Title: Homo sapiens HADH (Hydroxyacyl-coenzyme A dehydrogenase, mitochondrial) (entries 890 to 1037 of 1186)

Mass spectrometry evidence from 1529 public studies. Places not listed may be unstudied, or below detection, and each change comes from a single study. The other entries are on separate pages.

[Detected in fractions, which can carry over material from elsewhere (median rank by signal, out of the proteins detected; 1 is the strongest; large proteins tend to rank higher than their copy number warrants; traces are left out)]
* MCF7 cells, membrane and organelle fraction; rank 320 of 1800 (1 study)
* Caco-2 cells, culture medium; rank 340 of 2000 (1 study)
* iPSC-derived cortical neurons, insoluble fraction; rank 440 of 3200 (1 study)
* PLB-985 cells, extracellular vesicles; rank 300 of 1500 (1 study)
* BLaER1 cells, chromatin; rank 550 of 4800 (1 study)
* IMR-90 cells, soluble fraction; rank 670 of 7100 (1 study)
* brain, total lysate; rank 260 of 1100 (1 study)
* N/TERT keratinocytes, cell surface; rank 430 of 2800 (1 study)
* SU-DHL-5 cells, chromatin; rank 470 of 3400 (1 study)
* KE-37 cells, centrosomes; rank 450 of 3000 (1 study)
* AMO-1 cells, cell surface; rank 420 of 2600 (3 studies, 230 to 630)
* RPMI 8226 cells, cell surface; rank 450 of 2900 (2 studies, 440 to 450)
* bone marrow, extracellular vesicles; rank 260 of 950 (1 study)
* SK-N-AS cells, plasma membrane; rank 560 of 4400 (1 study)
* T128 cells, cell surface; rank 450 of 2800 (1 study)
* PLB-985 cells, extracellular vesicles (Homo sapiens with Aspergillus fumigatus); rank 340 of 1500 (1 study)
* HEK293F cells, cytoplasm; rank 660 of 5700 (1 study)
* U2OS cells, mitochondria-enriched membranes; rank 550 of 3900 (1 study)
* RT4 cells, amyloid fraction; rank 320 of 1300 (1 study)
* MDS-L cells, nucleus; rank 450 of 2400 (1 study)
* pancreatic cancer cell lines, cell surface; rank 560 of 3600 (1 study)
* angular gyrus, Sarkosyl-soluble fraction; rank 600 of 4000 (1 study)
* K562 cells, mitochondria insoluble fraction; rank 500 of 2700 (1 study)
* spinal cord, synaptoneurosomes; rank 740 of 5500 (1 study)
* HEK293T cells, microsomes; rank 800 of 6400 (1 study)
* frontal cortex, aggregate-depleted supernatant; rank 400 of 1500 (1 study)
* MHCC97L cells, extracellular vesicles; rank 390 of 1500 (1 study)
* retinal pigment epithelium, mitochondria-enriched fraction; rank 660 of 4100 (1 study)
* NCCIT cells, membranes; rank 600 of 3400 (1 study)
* induced pluripotent stem cells, mitochondria-enriched membranes; rank 600 of 3300 (1 study)
* HEK293 cells, soluble fraction; rank 700 of 4300 (1 study)
* MOLM-13 cells, mitochondria; rank 490 of 2100 (1 study)
* cerebral cortex, synaptoneurosomes; rank 780 of 5400 (1 study)
* fibroblasts, mitochondria-enriched membranes; rank 590 of 3100 (1 study)
* U2OS cells, mitochondrial membranes; rank 650 of 3600 (1 study)
* KG-1a cells, SMA-resistant membranes; rank 560 of 2700 (1 study)
* fibroblasts, organelles; rank 890 of 6700 (1 study)
* umbilical vein endothelial cells, mitochondria (Homo sapiens with Acinetobacter baumannii); rank 550 of 2600 (1 study)
* C-33 A cells, cytoplasm; rank 520 of 2300 (1 study)
* MIHA cells, extracellular vesicles; rank 460 of 1800 (1 study)
* SK-N-BE(2)-C cells, plasma membrane; rank 770 of 4900 (1 study)
* SK-BR-3 cells, membranes; rank 550 of 2500 (1 study)
* lung, soluble fraction; rank 540 of 2300 (1 study)
* LNCaP cells, extracellular vesicles; rank 710 of 3800 (1 study)
* BxPC-3 cells, culture medium; rank 580 of 2600 (1 study)
* liver, microsomes; rank 720 of 3800 (1 study)
* angular gyrus, sarkosyl-insoluble fraction; rank 1000 of 7500 (1 study)
* fibroblasts, organelles (Homo sapiens with Murine respirovirus); rank 1000 of 6700 (1 study)
* K562 cells, NP-40-soluble fraction; rank 910 of 5400 (1 study)
* pancreatic ductal adenocarcinoma cells, secretome; rank 690 of 3100 (1 study)
* naive pluripotent stem cells, chromatin; rank 950 of 5600 (1 study)
* HEK293T cells, FUS droplets; rank 620 of 2400 (1 study)
* myeloma plasma cells, cell surface; rank 580 of 2000 (1 study)
* HCT116 cells, nucleus; rank 770 of 3500 (3 studies, 590 to 820)
* iPSC-derived astrocytes, culture medium; rank 730 of 3100 (1 study)
* fetal cortex cerebroids, cellular CHAPS-soluble fraction; rank 680 of 2700 (1 study)
* kidney organoids, extracellular matrix; rank 780 of 3500 (1 study)
* white matter, extracellular vesicles; rank 780 of 3500 (1 study)
* fibroblasts, nucleus; rank 1100 of 6600 (1 study)
* RS4;11 cells, cell surface; rank 680 of 2600 (1 study)
* appendix, lysosome-enriched fraction; rank 640 of 2100 (1 study)
* LS1034 cells, culture medium; rank 1100 of 5700 (1 study)
* foreskin fibroblasts, cytoplasm; rank 1100 of 5900 (1 study)
* DOK cells, migrasomes; rank 670 of 2300 (1 study)
* 16HBE14o- cells, microvesicles; rank 920 of 3800 (1 study)
* bronchial epithelial cells, mucus; rank 940 of 4000 (1 study)
* umbilical vein endothelial cells, mitochondria; rank 830 of 2900 (1 study)
* fibroblasts, nucleus (Homo sapiens with Murine respirovirus); rank 1300 of 6600 (1 study)
* PC-3 cells, membranes; rank 1000 of 4600 (1 study)
* BEAS-2B cells, cytoplasm; rank 980 of 3800 (1 study)
* Huh7 cells, cytoplasm; rank 1200 of 5700 (1 study)
* metastatic melanoma tissue, extracellular vesicles; rank 1300 of 6000 (1 study)
* BEAS-2B cells, nucleus; rank 1000 of 3600 (1 study)
* SW480 cells, culture medium; rank 1200 of 5100 (1 study)
* K562 cells, lysosomes; rank 1000 of 3700 (1 study)
* neuroblastoma xenograft, plasma membrane; rank 1100 of 4000 (1 study)
* vascular smooth muscle cells, extracellular vesicles; rank 1100 of 3900 (1 study)
* MDA-MB-231 cells, membranes; rank 1200 of 4300 (1 study)
* MDA-MB-231 cells, nucleus; rank 1200 of 4600 (1 study)
* SH-SY5Y cells, plasma membrane; rank 1300 of 4600 (1 study)
* pancreatic cancer cell lines, culture medium; rank 1200 of 4100 (1 study)
* HBEC34-KT cells, culture medium; rank 1300 of 5000 (1 study)
* iPSC-derived cardiac fibroblast matrix, decellularized extracellular matrix; rank 1400 of 5700 (1 study)
* hippocampus, lysis buffer extract; rank 1300 of 4300 (1 study)

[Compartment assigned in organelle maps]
* mitochondrion; U2OS cells, NCI-H2009 cells, Flp-In 293 cells, MRC-5 cells, fibroblasts, HFFF2 cells, liver, SGBS adipocytes, THP-1 cells, iPSC-CMs, CFBE41o- cells, A549 cells

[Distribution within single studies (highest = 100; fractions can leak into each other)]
* prostate cancer cell lines 100, endometrium cancer cell lines 82, bone cancer cell lines 78, breast cancer cell lines 71, down to kidney cancer cell lines 35
* SK-BR-3 cells 100, HCC1187 cells 88, LCC2 cells 71, HCC1569 cells 71, down to BT-549 cells 53
* HCC1419 cells 100, T47D cells 85, CAL-51 cells 68, BT-20 cells 61, down to HCC1143 cells 36
* HCC2157 cells 100, MDA-MB-453 cells 88, SUM185PE cells 64, MDA-MB-231 cells 63, down to HCC1937 cells 53
* hepatocytes 100, Kupffer cells 19, hepatic stellate cells 4, liver sinusoidal endothelial cells 1
* RS4;11 cells cell surface 100, BEL-1 cells cell surface 85, SEM cells cell surface 69, REH cells cell surface 68, down to KOPN-8 cells cell surface 7
* HL-60 cells 100, KG-1a cells 91, Kasumi-1 cells 84, ML-2 cells 66, down to NB4 cells 22
* RPMI-7951 cells 100, SK-MEL-1 cells 96, SK-MEL-3 cells 83, SH-4 cells 67, down to G-361 cells 43
* KARPAS-45 cells 100, COG-LL-394h cells 98, Kasumi-10 cells 83, ALL-PO cells 82, down to DND-41 cells 50
* TT cells 100, COR-L24 cells 69, KYSE-270 cells 66, SU.86.86 cells 31
* SK-BR-3 cells membranes 100, Caco-2 cells membranes 44, PNT2 cells membranes 10
* MKN cells 100, NUGC cells 23, HFE cells 9
* fractions of trophectoderm stem cells: nanovesicles 100, whole 38, extracellular vesicles 28
* Jurkat cells 100, HEK293T cells 38, CAL-33 cells 31, SK-N-AS cells 30
* adipocytes 100, white adipose tissue 31, stromal vascular fraction 15
* RPE1 cells 100, HEK293T cells 96, U2OS cells 58, HCT116 cells 47
* HepG2 cells 100, SNU-182 cells 83, HuH-6 cells 64, SNU-387 cells 58, down to HLE cells 19
* Jurkat cells 100, K562 cells 83, MCF7 cells 66, SK-MEL-2 cells 60, down to NCI-H2030 cells 32
* MM.1S cells extracellular vesicles 100, H929 cells extracellular vesicles 90, U266 cells extracellular vesicles 8
* Panc 10.05 cells 100, HPAC cells 96, AsPC-1 cells 92, MIA PaCa-2 cells 36, down to PANC-1 cells 13
* HepG2 cells 100, SNU-182 cells 83, Huh-6 cells 64, PH5CH-LTm cells 61, down to HLE cells 19
* GIN31 cells 100, GIN8 cells 68, astrocytes 62, GIN28 cells 44
* pancreatic stellate cells 100, PANC-1 and stellate cell co-culture 45, PANC-1 cells 43
* pancreatic stellate cells 100, PANC-1 cells 48, PANC-1 and stellate cell co-culture 46
* KURAMOCHI cells 100, NIH:OVCAR-3 cells 36, OVSAHO cells 34, A2780 cells 26, down to JHOC-5 cells 12
* bone marrow reticulocytes 100
* gastric tumor stroma 100, gastric tumor tissue immune cells 81, gastric tumor tissue 48
* fractions of neural stem cells: whole 100, cytosol 97, nucleus 20
* NOMO-1 cells 100, K562 cells 72, MOLM-16 cells 48
* MCF10A cells 100, MDA-MB-231 cells 44, BT-549 cells 30
* terminal ileum 100, proximal colon 49, distal colon 37
* fractions of HEK293T cells: whole 100, REEP5-positive ER membrane vesicles 35, microsomes 27
* fractions of HEK293T cells: whole 100, SEC61b-positive ER membrane vesicles 64, microsomes 35
* fractions of MDA-MB-231 cells: motile vesicles 100, blebbisomes 40, large extracellular vesicles 15, small extracellular vesicles 6

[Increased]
* human 1BR3-hTERT immortalized fibroblasts; 6 Gy irradiation (48 h) vs untreated, in PBRM1 knockout cells: 1.3-fold (n=2)
* human 22Rv1 prostate cancer cells vs human RWPE-1 benign prostate epithelial cells; 22Rv1 prostate cancer cells vs benign RWPE-1 cells, both in MEM: 1.7-fold (n=3)
* human bone marrow-derived mesenchymal stromal cells expanded in culture; adipogenic differentiation (14 days) vs undifferentiated: 2.5-fold (n=5)
* human Caki-1 clear cell renal carcinoma cells; ERRα shRNA knockdown vs control shRNA: 1.8-fold (n=3)
* chronically stimulated human primary CD8+ T cells expanded in culture; TWS119 (7 µmol/L) vs DMSO: 1.6-fold (n=3)
* 10-week cortical organoids differentiated from human induced pluripotent stem cells vs human induced pluripotent stem cells (UCLiOO017-A-1 line); cortical organoids (IDMA medium) vs undifferentiated iPSCs: 1.5-fold (n=3)
* 10-week cortical organoids differentiated from human induced pluripotent stem cells vs human induced pluripotent stem cells (UCLiOO017-A-1 line); cortical organoids (BrainPhys medium) vs undifferentiated iPSCs: 1.9-fold (n=3)
* cultured human cells; STM METTL3 inhibitor vs DMSO: 1.4-fold (n=4)
* normal human dermal fibroblasts cultured in vitro; conversion into adipocyte-like cells vs non-converted fibroblasts: 2.1-fold (n=6)
* human neocortex-derived neuroepithelial stem cell cultures; 60 days of differentiation vs undifferentiated stem cells: 2-fold (n=3)
* human neocortex-derived neuroepithelial stem cell cultures; 90 days of differentiation vs undifferentiated stem cells: 1.7-fold (n=3)
* human neocortex-derived neuroepithelial stem cell cultures; 120 days of differentiation vs undifferentiated stem cells: 2.2-fold (n=2)
* adipocytes differentiated in culture from stromal vascular fraction cells of human subcutaneous adipose tissue; rosiglitazone vs solvent control: 24-fold (n=7)
* embryoid bodies differentiated from human H9 embryonic stem cells vs human H9 embryonic stem cells; embryoid body differentiation vs undifferentiated stem cells: 1.3-fold (n=3)
* esophageal biopsies from humans; Barrett's esophagus vs normal esophagus: 3.5-fold (n=5)
* laser-microdissected epithelial cells from human fallopian tube lesions and high-grade serous carcinoma; STIL vs FOXJ1-negative epithelium: 1.7-fold (n=8)
* human HEK293T cells; MG132 vs DMSO in cysteine-free medium: 1.9-fold (n=4)
* human HFF-1 foreskin fibroblasts; HCMV infection (48 h) vs mock, in ZAP knockout cells: 1.5-fold (n=4)
* human HMC3 microglial cells; narciclasine (24 h) vs DMSO: 1.6-fold (n=3)
* human imBMEP-A immortalized bone marrow erythroid progenitor cells; day 7 vs day 0 of differentiation: 1.9-fold (n=8)
* human IMR-32 neuroblastoma cells stably transduced with shRNA lentivirus; PHLDA1 silencing vs control shRNA: 1.7-fold (n=5)
* NP-40-insoluble fraction of human IMR90 lung fibroblasts; replicative senescent vs proliferative: 2-fold (n=4)
* NP-40-insoluble fraction of human IMR90 lung fibroblasts; replicative senescent vs proliferative, both ATP-supplemented: 1.6-fold (n=4)
* induced hepatocytes differentiated from human iPSCs in culture vs human induced pluripotent stem cells; induced hepatocytes vs iPSCs, both control: 2.9-fold (n=5)
* human hiPSC-derived Ngn2-induced neurons vs human hiPSCs; Ngn2-induced neurons (18 days) vs hiPSCs: 1.5-fold (n=2)
* H9 human embryonic stem cells differentiating into induced neurons by NGN2 induction; day 2 vs day 0 of neuronal differentiation: 1.8-fold (n=2)
* H9 human embryonic stem cells differentiating into induced neurons by NGN2 induction; day 4 vs day 0 of neuronal differentiation: 1.9-fold (n=2)
* H9 human embryonic stem cells differentiating into induced neurons by NGN2 induction; day 6 vs day 0 of neuronal differentiation: 2.1-fold (n=2)
* H9 human embryonic stem cells differentiating into induced neurons by NGN2 induction; day 8 vs day 0 of neuronal differentiation: 2-fold (n=2); this study has 2 more such comparisons